Os04g0665800, OSJNBa0087O24.10 protein, Oryza sativa

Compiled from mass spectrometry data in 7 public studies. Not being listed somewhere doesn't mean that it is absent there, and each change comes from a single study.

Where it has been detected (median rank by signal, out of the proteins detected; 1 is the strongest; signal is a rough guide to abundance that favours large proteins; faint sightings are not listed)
seedling: no. 770 of 4200 (1 study)
leaf: no. 1100 of 7500 (5 studies, 500 to 2600)
shoot (Oryza sativa with Rhizoctonia solani): no. 1900 of 4300 (1 study)
shoot: no. 2000 of 4300 (1 study)

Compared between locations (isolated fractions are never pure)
seed vs leaf, in Oryza sativa: 4.7x lower (n=3)